**SERPINA5 (Plasma serine protease inhibitor) in Homo sapiens**

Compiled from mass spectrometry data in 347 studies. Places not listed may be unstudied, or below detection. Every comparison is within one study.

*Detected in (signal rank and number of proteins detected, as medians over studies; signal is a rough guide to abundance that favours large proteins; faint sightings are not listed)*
• semen  rank 26 of 1300 (2 studies, 24 to 27)
• NP/inner annulus fibrosus  rank 31 of 990 (1 study)
• inner annulus fibrosus  rank 31 of 970 (1 study)
• seminal plasma  rank 23 of 460 (2 studies, 15 to 31)
• nucleus pulposus  rank 29 of 450 (2 studies, 26 to 32)
• uterine fluid  rank 86 of 2400 (1 study)
• outer annulus fibrosus  rank 69 of 1500 (1 study)
• urine  rank 49 of 700 (16 studies, middle half 29 to 83)
• intervertebral disc  rank 120 of 750 (2 studies, 59 to 170)
• surgical drain fluid  rank 260 of 1700 (1 study)
• aqueous humor  rank 170 of 740 (6 studies, 120 to 320)
• follicular fluid  rank 150 of 590 (2 studies, 120 to 190)
• aortic valve  rank 410 of 3800 (1 study)
• exhaled breath condensate  rank 110 of 270 (1 study)
• bile  rank 350 of 2000 (2 studies, 320 to 380)
• mitral valve  rank 350 of 1900 (2 studies, 270 to 420)
• amniotic fluid  rank 340 of 1700 (2 studies, 280 to 400)
• drain fluid  rank 320 of 1500 (1 study)
• blood plasma  rank 170 of 370 (44 studies, middle half 160 to 200)
• exhaled breath condensate (Homo sapiens with Mycobacterium tuberculosis)  rank 140 of 240 (1 study)
• cartilage  rank 240 of 620 (1 study)
• blood serum  rank 200 of 400 (22 studies, middle half 150 to 250)
• wound fluid  rank 280 of 750 (1 study)
• seminal vesicle  rank 440 of 1800 (1 study)
• vitreous humor  rank 260 of 600 (4 studies, 130 to 360)
• cerebrospinal fluid  rank 310 of 820 (22 studies, middle half 270 to 340)
• articular cartilage  rank 290 of 630 (3 studies, 210 to 370)
• carotid atherosclerotic plaque  rank 640 of 3000 (2 studies, 580 to 690)
• feces  rank 300 of 610 (1 study)
• feces (microbial community with Homo sapiens)  rank 280 of 550 (1 study)
• synovial fluid  rank 250 of 400 (2 studies, 170 to 320)
• kidney tubulointerstitium  rank 1100 of 6800 (1 study)
• sperm  rank 860 of 3300 (8 studies, middle half 720 to 970)
• sonicate fluid  rank 800 of 2700 (1 study)
• pleura  rank 1200 of 5500 (1 study)
• lymph node  rank 710 of 2000 (1 study)
• hepatocyte spheroids  rank 1000 of 3700 (1 study)
• sputum  rank 770 of 1800 (2 studies, 450 to 1100)
• thoracic aorta  rank 1600 of 6800 (1 study)
• left ventricle myocardium  rank 1100 of 2800 (1 study)
• kidney cortex  rank 1600 of 6200 (1 study)
• skull  rank 1400 of 4200 (2 studies, 1100 to 1700)
• kidney  rank 1300 of 3400 (6 studies, 360 to 2000)
• mural thrombus  rank 920 of 1700 (1 study)
• intervertebral disc (Homo sapiens with Mycobacterium tuberculosis)  rank 830 of 1400 (1 study)
• kidney tubules  rank 1600 of 5000 (1 study)
• bronchoalveolar lavage fluid  rank 1000 of 1800 (3 studies, 520 to 3100)
• metastatic pancreatic ductal adenocarcinoma tumor  rank 2100 of 7000 (1 study)
• femoral artery  rank 1500 of 3600 (1 study)
• vertebra  rank 1900 of 5700 (1 study)
• meninges  rank 1400 of 3100 (1 study)
• municipal wastewater influent (microbial community with Homo sapiens)  rank 2400 of 9000 (1 study)
• liver metastasis  rank 2200 of 7000 (1 study)
• tumor  rank 2100 of 6200 (1 study)
• head and neck squamous cell carcinoma tumor  rank 2500 of 9200 (1 study)
• pelvis  rank 2000 of 5400 (1 study)
• gingival crevicular fluid (Homo sapiens with microbial community)  rank 1400 of 2500 (1 study)
• adrenal gland  rank 2300 of 6900 (2 studies, 1900 to 2700)
• tear fluid  rank 1600 of 3200 (2 studies, 1400 to 1700)
• nasal mucosa  rank 1800 of 4000 (1 study)
• infrarenal aorta  rank 1400 of 2300 (1 study)
• pancreatic stroma  rank 1300 of 2000 (1 study)
• carotid artery  rank 1400 of 2200 (1 study)
• HepG2 cells  rank 2700 of 7200 (15 studies, middle half 2400 to 3200)
• breast  rank 2600 of 6600 (2 studies, 2100 to 3100)
• blood  rank 1900 of 3400 (1 study)
• right atrial appendage  rank 2100 of 3900 (1 study)
• anterior lens capsule  rank 2500 of 5500 (1 study)
• breast tumor  rank 2400 of 4900 (3 studies, 1300 to 2800)
• left atrium  rank 2500 of 5300 (1 study)
• VL-17A cells  rank 2700 of 6100 (1 study)
• pancreatic tumor  rank 3200 of 8200 (2 studies, 2600 to 3800)
• skin  rank 2200 of 3700 (5 studies, 1500 to 3000)
• testis  rank 2200 of 3900 (2 studies, 1300 to 3100)
• liver  rank 2600 of 4900 (10 studies, middle half 2200 to 2600)
• cartilage chondrocytes  rank 2000 of 3100 (1 study)
• right atrium  rank 2700 of 5200 (2 studies)
• microglia  rank 3200 of 7200 (1 study)
• ovarian carcinoma  rank 2500 of 4400 (1 study)
• soleus muscle  rank 2300 of 3600 (1 study)
• myocardium  rank 3000 of 6000 (1 study)
• ovarian tumor  rank 3400 of 7700 (2 studies, 830 to 6000)
• skeletal muscle  rank 2400 of 3700 (2 studies, 1800 to 2900)
• Huh7 cells  rank 3800 of 9000 (4 studies, 3700 to 5800)
• lung  rank 3900 of 8800 (3 studies, 3000 to 4300)
• pancreas  rank 3300 of 6200 (1 study)
• temporal artery  rank 2700 of 4200 (1 study)
• vertebra bone marrow  rank 3100 of 5400 (1 study)
• synovial membrane  rank 3500 of 7000 (1 study)
• exocrine pancreas parenchyma  rank 3300 of 5900 (1 study)
• craniopharyngioma  rank 3200 of 5300 (1 study)
• hepatocytes  rank 3000 of 4700 (2 studies, 2800 to 3200)
• HepAD38 cells  rank 3000 of 4400 (1 study)
• melanoma  rank 3600 of 6100 (2 studies, 3000 to 4300)
• Huh7 cells (Homo sapiens with SARS coronavirus)  rank 3800 of 6500 (1 study)
• articular chondrocytes  rank 4000 of 7200 (1 study)
• esophagus  rank 3800 of 6000 (1 study)
• left ventricle  rank 4100 of 6200 (3 studies, 3100 to 4700)
• medulloblastoma  rank 4900 of 8200 (1 study)
• medulloblastoma tumor  rank 5000 of 8300 (1 study)
• colorectal tumor  rank 6700 of 10000 (1 study)

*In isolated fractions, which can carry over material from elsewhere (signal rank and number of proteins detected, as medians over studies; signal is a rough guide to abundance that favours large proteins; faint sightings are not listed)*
• iPSC-derived cardiomyocytes, culture medium  rank 11 of 1500 (1 study)
• urine, extracellular vesicles  rank 40 of 1000 (12 studies, middle half 30 to 87)
• induced pluripotent stem cells, culture medium  rank 120 of 1600 (1 study)
• HepaRG cells, culture medium  rank 47 of 260 (1 study)
• articular cartilage explants, culture medium  rank 76 of 460 (1 study)
• blood plasma, bead-enriched proteins  rank 56 of 240 (1 study)
• HepG2 cells, culture medium  rank 120 of 1100 (1 study)
• pericardial fluid, depleted of abundant proteins  rank 73 of 380 (1 study)
• blood serum, pH 11 aqueous phase fraction  rank 50 of 180 (1 study)
• COLO 205 cells, culture medium  rank 180 of 2200 (1 study)
• Huh7 cells, culture medium  rank 160 of 1400 (1 study)
• blood plasma, depleted of abundant proteins  rank 120 of 660 (25 studies, middle half 100 to 160)
• cerebrospinal fluid, bead-enriched fraction  rank 140 of 880 (1 study)
• aorta, heparin cation exchange peak  rank 220 of 1900 (1 study)
• cerebrospinal fluid, depleted of abundant proteins  rank 200 of 1400 (2 studies, 190 to 200)
• blood serum, depleted of abundant proteins  rank 130 of 600 (10 studies, middle half 75 to 130)
• kidney tubulointerstitium, extracellular matrix-enriched fraction  rank 220 of 1500 (1 study)
• keratinocytes, culture medium  rank 190 of 1200 (1 study)
• hemodialysis filter membrane eluate, eluate  rank 210 of 1000 (1 study)
• blood plasma, extracellular vesicles  rank 200 of 870 (2 studies, 190 to 220)
• amniotic fluid, depleted of abundant proteins (Homo sapiens with Human cytomegalovirus)  rank 220 of 960 (1 study)
• blood, depleted of abundant proteins  rank 200 of 710 (1 study)
• HT-29 cells, culture medium  rank 360 of 2200 (1 study)
• MCF-7 cells, extracellular vesicles  rank 360 of 2000 (1 study)
• glomerulus, extracellular matrix-enriched fraction  rank 300 of 1100 (1 study)
• COLO 205 cells, extracellular vesicles  rank 480 of 2100 (1 study)
• pancreatic cancer cell lines, culture medium  rank 460 of 1800 (1 study)
• SW480 cells, culture medium  rank 990 of 5100 (1 study)
• HCT116 cells, culture medium  rank 700 of 2400 (1 study)

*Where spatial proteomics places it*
• nucleus (UniProt gives secreted and extracellular space)  NCI-H2009 cells, NCI-H727 cells

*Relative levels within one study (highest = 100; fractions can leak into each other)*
• Huh7 cells 100, HepG2 cells 92, Hep3B cells 69, HuH-6 cells 20
• Huh7 cells 100, HepG2 cells 91, Hep3B cells 69, PH5CM-LTb1 cells 21, down to Huh-6 cells 20
• NCI-H1975 cells culture medium 100, NCI-H1437 cells culture medium 22
• fractions of blood plasma: depleted of abundant proteins 100, whole 49, extracellular vesicles 37
• fractions of aorta: heparin cation exchange peak 100, anion exchange late peak 10, whole extract 6

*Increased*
• extracellular vesicles isolated from human amniotic fluid; term vs second trimester gestation: 1.9× (n=6)
• blood plasma of adults with allergic asthma; 23 h after inhaled allergen challenge vs baseline: 1.6× (n=30)
• blood plasma of children; MIS-C fully recovered vs MIS-C acute stage: 4.6× (n=8)
• serum from human adults depleted of abundant proteins; 4 months after COVID-19 vs acute phase: 1.8× (n=16)
• serum from mothers in a mother-infant cohort; 3 months postpartum vs third trimester of pregnancy: 9.6× (n=22)
• cerebrospinal fluid from human donors; 1% blood spike-in vs no blood: 7.9× (n=4)
• cerebrospinal fluid from human patients; subarachnoid hemorrhage vs control: 1.7× (n=4)
• formalin-fixed paraffin-embedded endomyocardial biopsies from human heart; ATTR amyloidosis vs AL amyloidosis: 2.2× (n=28)
• left ventricular myocardium of adult women; non-peripartum cardiomyopathy vs healthy donors: 1.7× (n=4)
• human Huh7 hepatoma cells; 10 mM FAC vs untreated: 1.6× (n=4)
• human Huh7 hepatoma cells; 10 mM FAC with copper vs untreated: 1.6× (n=4)
• induced hepatocytes differentiated from human iPSCs in culture vs human induced pluripotent stem cells; induced hepatocytes vs iPSCs, both control: quantified only in iHep control (n=5)
• human iPSC-derived cardiomyocytes; day 60 vs day 5 of maturation, wild type: quantified only in WT day 60 flat (n=3)
• human Ff-I01 iPSCs differentiated into hepatocyte-like cells in 2D culture; day 13 of differentiation vs day 0 iPSCs: 9.1× (n=3)
• human Ff-I01 iPSCs differentiated into hepatocyte-like cells in 2D culture; day 17 of differentiation vs day 0 iPSCs: 27× (n=2)
• human Ff-I01 iPSCs differentiated into hepatocyte-like cells in 2D culture; day 21 of differentiation vs day 0 iPSCs: 20× (n=3)
• liver tissue from patients with hepatocellular carcinoma; hepatocellular carcinoma tumor vs adjacent non-tumor tissue: 2.4× (n=124)
• human MCF-7 breast cancer cells FACS-sorted from 3D spheroids; co-culture with neural progenitor cells vs spheroids alone: 1.9× (n=4)
• formalin-fixed paraffin-embedded testis biopsies from men with azoospermia; Sertoli cell only syndrome vs obstructive azoospermia with normal spermatogenesis: 1.8× (n=9)
• tissue-engineered human veins; reconditioning with whole blood vs decellularized: 3.7× (n=15)

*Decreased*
• blood plasma of infants; biliary atresia vs healthy controls: 1.7× (n=9)
• blood plasma of children, depleted of 12 abundant proteins; bacterial infection vs viral infection: 1.6× (n=38)
• blood plasma of children; MIS-C acute stage vs febrile viral infection: 1.9× (n=16)
• blood plasma of adult humans depleted of 14 abundant proteins; dilated cardiomyopathy vs healthy controls: 1.5× (n=25)
• blood plasma from adult human patients with a rare dermatological genetic disease vs blood plasma from adult human control patients; rare dermatological genetic disease patients vs control patients: 1.9× (n=5)
• blood plasma of adult humans; chronic antibody-mediated rejection vs stable kidney transplant recipients: 3.5× (n=19)
• immunodepleted blood plasma of adult volunteers in a typhoid challenge study; toxin-negative S. Typhi infection at diagnosis vs baseline before infection: 2× (n=10)
• blood serum from human donors vs blood plasma from human donors; serum vs plasma: 5.8× (n=72)
• high-abundance-protein-depleted serum from adult humans; COVID-19 patients vs healthy controls: 1.5× (n=7)
• serum from infants in a mother-infant cohort; 12 months of age vs 3 months of age: 1.5× (n=22)
• serum of patients undergoing elective major surgery; first postoperative day vs before surgery: 1.7× (n=20)
• serum extracellular vesicles from healthy adult volunteers in a TB risk study; activated TB vs controls: 1.5× (n=16)
• extracellular vesicles isolated from human serum; tuberculosis at diagnosis vs controls: 1.6× (n=16)
• serum from human adults; ARDS vs healthy controls: 3.7× (n=5)
• human Calu-3 cells; SARS-CoV-2 infection (24 h) vs mock: 2× (n=3)
• human Calu-3 lung adenocarcinoma cells; alpha variant SARS-CoV-2 (7 days) vs not infected: 1.3× (n=3)
• human CHLA-25 Ewing sarcoma cells with doxycycline-inducible EWSR1-ERG shRNA; doxycycline-induced EWSR1-ERG knockdown vs untreated: 2.8× (n=3)
• culture medium of differentiated human HepaRG cells; 5 µM tebufenpyrad (24 h) vs DMSO solvent control: 2.8× (n=3)
• culture medium of differentiated human HepaRG cells; 10 µM tebufenpyrad (24 h) vs DMSO solvent control: 9.2× (n=3)
• culture medium of differentiated human HepaRG cells; 10 µM tebufenpyrad vs DMSO solvent control, 4 h: 3.8× (n=3)
• culture medium of differentiated human HepaRG cells; 10 µM tebufenpyrad vs DMSO solvent control, 8 h: 4.8× (n=3)
• culture medium of differentiated human HepaRG cells; 10 µM tebufenpyrad vs DMSO solvent control, 24 h: 5.6× (n=3)
• human HepG2 hepatoma cells; acetaminophen plus interleukin-6 vs interleukin-6 alone: 1.5× (n=3)
• human HepG2 hepatoma cells; diclofenac plus interleukin-6 vs interleukin-6 alone: 2.2× (n=3)
• human HepG2 hepatoma cells; diclofenac vs DMSO vehicle: 2.3× (n=3)
• human Huh7 hepatoma cells; MERS-CoV infection (24 h) vs mock: 1.6× (n=3)
• secretome (conditioned medium) of human Huh-7 cells; 5 uM alpha-amanitin (24 h) vs DMSO control: 2.2× (n=2)
• sonicate fluid from arthroplasty components removed at revision surgery from people; periprosthetic joint infection vs non-infectious arthroplasty failure: 2.7× (n=24)
• urine of adult people; CKD stage 5 vs healthy controls: 2.1× (n=6)
• urine of people in living kidney transplantation; recipients 4 weeks after transplantation vs donors before transplantation: 3.3× (n=23)
• urine of people in living kidney transplantation; recipients 1 year after transplantation vs donors before transplantation: 2.8× (n=4)

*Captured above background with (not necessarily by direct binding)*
• human cerebrospinal fluid peptides in the flow-through of mixed-mode anion exchange glycopeptide enrichment; nanoparticle set A enrichment vs no nanoparticles: 15× (n=2)

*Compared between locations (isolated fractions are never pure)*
• guanidine-HCl extracts of thoracic aortic aneurysm tissue from patients; heparin cation exchange peak vs protein extract: 15× higher (n=4)
• Homo sapiens; hepatic stellate cells vs hepatocytes: quantified only in Hepatocytes (n=3)
• Homo sapiens; liver sinusoidal endothelial cells vs hepatocytes: quantified only in Hepatocytes (n=3)
• Homo sapiens; stroma vs tumor epithelium: 2.8× higher (n=15)
• Homo sapiens; subacromial bursa vs supraspinatus tendon: 2.8× lower (n=7)